**Mouse embryonic stem cells seven days after transfer from 2i/LIF to serum/LIF [1-256 of 1026]**

Ground-state mouse E14Tg2a embryonic stem cells were moved from 2i/LIF (MEK and GSK3 inhibitors plus LIF) into serum/LIF medium for seven days. They were compared with cells kept in 2i/LIF. Serum cultures are heterogeneous and include some cells that begin to differentiate.

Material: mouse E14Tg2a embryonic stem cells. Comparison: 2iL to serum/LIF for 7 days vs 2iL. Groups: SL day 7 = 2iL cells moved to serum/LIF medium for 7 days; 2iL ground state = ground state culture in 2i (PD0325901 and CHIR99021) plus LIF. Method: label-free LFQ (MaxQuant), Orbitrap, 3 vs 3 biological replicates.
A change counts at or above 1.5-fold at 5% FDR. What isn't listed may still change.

Of 4456 proteins compared, 466 were higher and 560 lower in “SL day 7” than in “2iL ground state”.

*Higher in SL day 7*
gene_name,protein,fold,consistent_replicates
Lama1,Laminin subunit alpha-1,280×,3/3
Dnmt3a,DNA (cytosine-5)-methyltransferase 3A,150×,3/3
Lrp2,Low-density lipoprotein receptor-related protein 2,80×,3/3
Dnmt3b,DNA (cytosine-5)-methyltransferase 3B,76×,3/3
Dnmt3l,DNA (cytosine-5)-methyltransferase 3-like,57×,3/3
Peg10,Retrotransposon-derived protein PEG10,49×,3/3
Krt19,"Keratin, type I cytoskeletal 19",42×,3/3
Soat1,Sterol O-acyltransferase 1,31×,3/3
Cgn,Cingulin,28×,3/3
S100a6,Protein S100-A6,25×,3/3
Krt8,"Keratin, type II cytoskeletal 8",24×,3/3
Podxl,Podocalyxin,18×,3/3
Emb,Embigin,18×,3/3
Nid2,Nidogen-2,12×,3/3
Cnn2,Calponin-2,12×,3/3
Krt18,"Keratin, type I cytoskeletal 18",10×,3/3
Lin28a,Protein lin-28 homolog A,9.5×,3/3
Crmp1,Dihydropyrimidinase-related protein 1,9.3×,3/3
Plod2,"Procollagen-lysine,2-oxoglutarate 5-dioxygenase 2",9.1×,3/3
Bcar1,Breast cancer anti-estrogen resistance protein 1,9×,3/3
S100a10,Protein S100-A10,8.9×,3/3
Eras,GTPase ERas,8.7×,3/3
Eppk1,Epiplakin,8.5×,3/3
Ina,Alpha-internexin,7.9×,3/3
Basp1,Brain acid soluble protein 1,7.5×,3/3
Tpm1,"Tropomyosin 1, alpha",6.7×,3/3
Anxa2,Annexin A2,6.5×,3/3
Serpinh1,Serpin H1,6.4×,3/3
Peg3,Paternally-expressed gene 3 protein,6.4×,3/3
Sparc,SPARC,6.3×,3/3
Pkp2,Plakophilin-2,6.2×,3/3
Dusp9,Dual specificity protein phosphatase,5.9×,3/3
Gng2,Guanine nucleotide-binding protein G(I)/G(S)/G(O) subunit gamma-2,5.9×,3/3
Ada,Adenosine deaminase,5.9×,3/3
Pdlim7,PDZ and LIM domain protein 7,5.8×,3/3
Gstt2,Glutathione S-transferase theta-2,5.8×,3/3
Adk,Adenosine kinase,5.4×,3/3
Slc16a3,Monocarboxylate transporter 4,4.8×,3/3
Znrd2,Protein ZNRD2,4.7×,3/3
Ufsp2,Ufm1-specific protease 2,4.7×,3/3
Klhl13,Kelch-like protein 13,4.7×,3/3
Ca2,Carbonic anhydrase 2,4.6×,3/3
Cemip2,Cell surface hyaluronidase,4.5×,3/3
Fabp5,Fatty acid-binding protein 5,4.4×,3/3
Eno3,Beta-enolase,4.4×,3/3
Capg,Macrophage-capping protein,4.3×,3/3
Noct,Nocturnin,4.1×,3/3
Utf1,Undifferentiated embryonic cell transcription factor 1,3.8×,3/3
Stmn2,Stathmin-2,3.8×,3/3
Nudt5,ADP-sugar pyrophosphatase,3.8×,3/3
Epcam,Epithelial cell adhesion molecule,3.8×,3/3
Plec,Plectin,3.8×,3/3
Atp1b3,Sodium/potassium-transporting ATPase subunit beta-3,3.7×,3/3
Reep6,Receptor expression-enhancing protein 6,3.7×,3/3
Nt5dc2,5'-nucleotidase domain containing 2,3.6×,3/3
Crip2,Cysteine-rich protein 2,3.5×,3/3
Pdk1,"[Pyruvate dehydrogenase (acetyl-transferring)] kinase isozyme 1, mitochondrial",3.5×,3/3
Pls1,Plastin-1,3.5×,3/3
Lgals1,Galectin-1,3.5×,3/3
Sfn,14-3-3 protein sigma,3.4×,3/3
Lamc1,Laminin subunit gamma-1,3.4×,3/3
Arpc1a,Actin-related protein 2/3 complex subunit 1A,3.3×,3/3
Plod1,"Procollagen-lysine,2-oxoglutarate 5-dioxygenase 1",3.2×,3/3
Npl,N-acetylneuraminate lyase,3.2×,3/3

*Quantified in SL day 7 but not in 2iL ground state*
gene,protein_name,replicates_detected
Tagln,Transgelin,3/3
Cubn,Cubilin,3/3
Flnc,Filamin-C,3/3
Dab2,Disabled homolog 2,3/3
Sptbn2,Spectrin beta chain,3/3
Enpp3,Ectonucleotide pyrophosphatase/phosphodiesterase family member 3,3/3
Chd2,Chromodomain-helicase-DNA-binding protein 2,3/3
Anxa3,Annexin A3,3/3
H2bc26/H2bu2/H2bc21,Histone H2B type 3-B,3/3
Gsn,Gelsolin,3/3
Gja1,Gap junction alpha-1 protein,3/3
Rps6ka6,Ribosomal protein S6 kinase alpha-6,3/3
P4ha2,Prolyl 4-hydroxylase subunit alpha-2,3/3
Rcn3,Reticulocalbin-3,3/3
Zyx,Zyxin,3/3
Capn2,Calpain-2 catalytic subunit,3/3
Ca4,Carbonic anhydrase 4,3/3
Lama5,Laminin subunit alpha-5,3/3
Dbn1,Drebrin,3/3
Dpysl3,Dihydropyrimidinase-related protein 3,3/3
Col18a1,Collagen alpha-1(XVIII) chain,3/3
Esrp1,Epithelial splicing regulatory protein 1,3/3
Bicd2,Protein bicaudal D homolog 2,3/3
Ydjc,Carbohydrate deacetylase,3/3
Lamtor3,Ragulator complex protein LAMTOR3,3/3
Cldn6,Claudin-6,3/3
Pcbp4,Poly(rC)-binding protein 4,3/3
Enox1,Ecto-NOX disulfide-thiol exchanger 1,3/3
Hmgxb4,High mobility group protein 2-like 1,3/3
Slc7a7,Y+L amino acid transporter 1,3/3
Slc38a4,Sodium-coupled neutral amino acid transporter 4,3/3
Dip2b,Disco-interacting protein 2 homolog B,3/3
Sik3,Serine/threonine-protein kinase SIK3,3/3
Dpysl5,Dihydropyrimidinase-related protein 5,3/3
Ap1m2,AP-1 complex subunit mu-2,3/3
Wnk3,Serine/threonine-protein kinase WNK3,3/3
Pecam1,Platelet endothelial cell adhesion molecule,3/3
Fkbp10,Peptidyl-prolyl cis-trans isomerase FKBP10,3/3
Agpat4,1-acyl-sn-glycerol-3-phosphate acyltransferase delta,3/3
Septin6,Septin-6,3/3
Usp26,Ubiquitin carboxyl-terminal hydrolase 26,3/3
Mreg,Melanoregulin,3/3
Crabp2,Cellular retinoic acid-binding protein 2,3/3
Dgka,Diacylglycerol kinase alpha,3/3
Gbp1,Guanylate-binding protein 1,3/3
Nrk,Nik-related protein kinase,3/3
Anpep,Aminopeptidase N,3/3
Q91V76,Ester hydrolase C11orf54 homolog,3/3
Trip6,Thyroid receptor-interacting protein 6,3/3
Akirin2,Akirin-2,3/3
Pxn,Paxillin,3/3
Clk1/Clk4,Dual specificity protein kinase CLK1,3/3
Gng3,Guanine nucleotide-binding protein G(I)/G(S)/G(O) subunit gamma-3,3/3
Atp1a3,Sodium/potassium-transporting ATPase subunit alpha-3,3/3
Rhox9,Homeobox protein GPBOX,3/3
Rab3ip,Rab-3A-interacting protein,3/3
Med28,Mediator of RNA polymerase II transcription subunit 28,3/3
Nxf7,Nuclear RNA export factor 7,3/3
Gap43,Neuromodulin,3/3
Dapk3,Death-associated protein kinase 3,3/3
Plcd1,"1-phosphatidylinositol 4,5-bisphosphate phosphodiesterase delta-1",3/3
Tbc1d10a,TBC1 domain family member 10A,3/3
Amn,Protein amnionless,3/3
Ak3,"GTP:AMP phosphotransferase AK3, mitochondrial",3/3

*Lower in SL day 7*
gene_name,name,fold,consistent_replicates
Aldh1l1,Cytosolic 10-formyltetrahydrofolate dehydrogenase,97×,3/3
Dazl,Deleted in azoospermia-like,29×,2/2
Rab11fip5,Rab11 family-interacting protein 5,19×,3/3
Sh3bp1,SH3 domain-binding protein 1,17×,3/3
Ehhadh,Peroxisomal bifunctional enzyme,15×,3/3
Cpt1a,"Carnitine O-palmitoyltransferase 1, liver isoform",11×,3/3
Phf11,PHD finger protein 11,10×,3/3
Selenoh,Selenoprotein H,9.3×,3/3
Ptgfrn,Prostaglandin F2 receptor negative regulator,9.2×,3/3
Pdp2,"[Pyruvate dehydrogenase [acetyl-transferring]]-phosphatase 2, mitochondrial",8.5×,3/3
Mt1,Metallothionein-1,8.5×,3/3
Gss,Glutathione synthetase,8.3×,3/3
Myof,Myoferlin,8.1×,3/3
Gpx1,Glutathione peroxidase 1,7.9×,3/3
Ca13,Carbonic anhydrase 13,7.9×,2/2
Nqo1,NAD(P)H dehydrogenase [quinone] 1,7.7×,3/3
Sh3gl2,Endophilin-A1,7.3×,3/3
M1ap,Meiosis 1 arrest protein,7.3×,2/2
Bdh1,"D-beta-hydroxybutyrate dehydrogenase, mitochondrial",7×,3/3
Smtnl2,Smoothelin-like protein 2,6.8×,3/3
Zc3hav1,Zinc finger CCCH-type antiviral protein 1,6.8×,3/3
Cobl,Protein cordon-bleu,6.6×,3/3
Kit,Mast/stem cell growth factor receptor Kit,6.3×,3/3
Renbp,N-acylglucosamine 2-epimerase,6.1×,3/3
Glb1,Beta-galactosidase,5.9×,3/3
Cbr3,Carbonyl reductase [NADPH] 3,5.8×,3/3
Mtarc2,Mitochondrial amidoxime reducing component 2,5.7×,3/3
Oas1a,2'-5'-oligoadenylate synthase 1A,5.5×,2/2
Tradd,Tumor necrosis factor receptor type 1-associated DEATH domain protein,5.5×,3/3
Tcl1a,T-cell leukemia/lymphoma protein 1A,5×,3/3
Ptbp3,Polypyrimidine tract-binding protein 3,5×,3/3
Bcl2l14,Apoptosis facilitator Bcl-2-like protein 14,4.9×,2/2
Gstp2,Glutathione S-transferase P 2,4.9×,3/3
Rnf213,E3 ubiquitin-protein ligase RNF213,4.9×,3/3
Lamp2,Lysosome-associated membrane glycoprotein 2,4.9×,3/3
Rcn1,Reticulocalbin-1,4.7×,3/3
Acsf2,"Medium-chain acyl-CoA ligase ACSF2, mitochondrial",4.7×,3/3
H6pd,GDH/6PGL endoplasmic bifunctional protein,4.5×,3/3
Alpl,"Alkaline phosphatase, tissue-nonspecific isozyme",4.5×,3/3
Tdh,"L-threonine 3-dehydrogenase, mitochondrial",4.4×,3/3
5730507C01Rik,RIKEN cDNA 5730507C01 gene,4.3×,2/2
Ogfod3,2-oxoglutarate and iron-dependent oxygenase domain-containing protein 3,4.2×,3/3
Map2k6,Dual specificity mitogen-activated protein kinase kinase 6,4.1×,3/3
Elf2,ETS-related transcription factor Elf-2,4×,2/2
Mavs,Mitochondrial antiviral-signaling protein,3.9×,3/3
Nfatc2ip,NFATC2-interacting protein,3.9×,3/3
Prrc1,Protein PRRC1,3.8×,3/3
Vim,Vimentin,3.8×,3/3
Msi1,RNA-binding protein Musashi homolog 1,3.7×,3/3
Npc2,NPC intracellular cholesterol transporter 2,3.6×,3/3
Mt2,Metallothionein-2,3.6×,3/3
Bag3,BAG family molecular chaperone regulator 3,3.6×,3/3
Ckb,Creatine kinase B-type,3.6×,3/3
Lima1,LIM domain and actin-binding protein 1,3.6×,3/3
Acyp1,Acylphosphatase-1,3.6×,3/3
Capn1,Calpain-1 catalytic subunit,3.6×,3/3
Ostf1,Osteoclast-stimulating factor 1,3.6×,3/3
Hebp1,Heme-binding protein 1,3.5×,3/3
Paxip1,PAX-interacting protein 1,3.4×,3/3
Man2a1,Alpha-mannosidase 2,3.4×,3/3
Nr2c2ap,Nuclear receptor 2C2-associated protein,3.3×,3/3
Slc31a1,High affinity copper uptake protein 1,3.3×,2/2
Me1,NADP-dependent malic enzyme,3.3×,3/3
Alg13,UDP-N-acetylglucosamine transferase subunit ALG13,3.3×,3/3

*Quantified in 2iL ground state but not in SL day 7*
gene,description,replicates_detected
Bhmt,Betaine--homocysteine S-methyltransferase 1,3/3
Prps1l1,Ribose-phosphate pyrophosphokinase,3/3
Lsm6,U6 snRNA-associated Sm-like protein LSm6,3/3
Dmgdh,"Dimethylglycine dehydrogenase, mitochondrial",3/3
Speg,Striated muscle-specific serine/threonine-protein kinase,3/3
Sccpdh,Saccharopine dehydrogenase-like oxidoreductase,3/3
Ctsc,Dipeptidyl peptidase 1,3/3
Gstm3,Glutathione S-transferase Mu 3,3/3
Phpt1,14 kDa phosphohistidine phosphatase,3/3
Fkbp6,Inactive peptidyl-prolyl cis-trans isomerase FKBP6,3/3
Acss1,"Acetyl-coenzyme A synthetase 2-like, mitochondrial",3/3
Cox17,Cytochrome c oxidase copper chaperone,3/3
Hddc2,5'-deoxynucleotidase HDDC2,3/3
Gpx2,Glutathione peroxidase 2,3/3
Mtm1,Myotubularin,3/3
Dpp7,Dipeptidyl peptidase 2,3/3
Chmp4c,Charged multivesicular body protein 4c,3/3
Pramel14,PRAME like 14,3/3
Ticrr,Treslin,3/3
Maip1,"m-AAA protease-interacting protein 1, mitochondrial",3/3
Jakmip1,Janus kinase and microtubule-interacting protein 1,3/3
Abhd11,sn-1-specific diacylglycerol lipase ABHD11,3/3
Nefl,Neurofilament light polypeptide,3/3
Nanp,N-acylneuraminate-9-phosphatase,3/3
Mboat7,Membrane-bound acylglycerophosphatidylinositol O-acyltransferase MBOAT7,3/3
Keap1,Kelch-like ECH-associated protein 1,3/3
Tmf1,TATA element modulatory factor,3/3
Naa12,N-terminal amino-acid N(alpha)-acetyltransferase NatA,3/3
Lrch4,Leucine-rich repeat and calponin homology domain-containing protein 4,3/3
Cmtm7,CKLF-like MARVEL transmembrane domain-containing protein 7,3/3
Cnpy4,Protein canopy homolog 4,3/3
Ormdl2,ORM1-like protein 2,3/3
Meaf6,Chromatin modification-related protein MEAF6,3/3
Washc3,WASH complex subunit 3,3/3
Dclk2,Serine/threonine-protein kinase DCLK2,3/3
Nefm,Neurofilament medium polypeptide,3/3
Tbx3,T-box transcription factor TBX3,3/3
Macrod1,ADP-ribose glycohydrolase MACROD1,3/3
Eci2,Enoyl-CoA delta isomerase 2,3/3
Naga,Alpha-N-acetylgalactosaminidase,3/3
Lpar1,Lysophosphatidic acid receptor 1,3/3
Caprin2,Caprin-2,3/3
Nek3,Serine/threonine-protein kinase Nek3,3/3
Syk,Tyrosine-protein kinase SYK,3/3
Hsf2bp,Heat shock factor 2-binding protein,3/3
Atp6ap2,Renin receptor,3/3
Erich1,Glutamate rich 1,3/3
Hmga2,High mobility group protein HMGI-C,3/3
Tmem160,Transmembrane protein 160,3/3
Comt,Catechol O-methyltransferase,3/3
Mapda,N6-Methyl-AMP deaminase,3/3
Aurkc,Aurora kinase C,3/3
Dffa,DNA fragmentation factor subunit alpha,3/3
Ndufaf4,NADH dehydrogenase [ubiquinone] 1 alpha subcomplex assembly factor 4,3/3
Mras,Ras-related protein M-Ras,3/3
Stn1,CST complex subunit STN1,3/3
Slc15a1,Solute carrier family 15 member 1,3/3
Tgoln2/Tgoln1,Trans-Golgi network integral membrane protein 2,3/3
Etv5,ETS translocation variant 5,3/3
Slc6a8,Sodium- and chloride-dependent creatine transporter 1,3/3
Nfxl1,"Nuclear transcription factor, X-box binding-like 1",3/3
Coa5,Cytochrome c oxidase assembly factor 5,3/3
Jak3,Tyrosine-protein kinase JAK3,3/3
Fig4,Polyphosphoinositide phosphatase,3/3

Laminin alpha-1, Lrp2, cubilin, Dab2 and nidogen-2 rise strongly or appear. These are typical of extraembryonic endoderm-like cells, which often arise in serum cultures, so part of the change may reflect a shift in cell composition. Keratins 8, 18 and 19 and the Dnmt3 methyltransferases also increase, while Aldh1l1, Dazl and Bhmt decrease.